pwp2h PWP2 periodic tryptophan protein homolog (Yeast) in Danio rerio [Q7ZUV4]

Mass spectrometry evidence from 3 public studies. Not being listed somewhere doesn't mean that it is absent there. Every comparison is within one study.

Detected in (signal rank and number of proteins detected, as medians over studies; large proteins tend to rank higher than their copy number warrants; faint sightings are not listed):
* PAC2 cells  #1700 of 6400 (1 study)
* liver  #2800 of 5200 (1 study)
* larval trunk  #3900 of 6800 (1 study)

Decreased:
* day 28 (late stationary phase) vs day 4 (early exponential phase) — zebrafish PAC2 embryonic cell line cultured cells — 2× (n=3)
* day 18 (early stationary phase) vs day 7 (mid-exponential phase) — zebrafish PAC2 embryonic cell line cultured cells — 1.9× (n=3)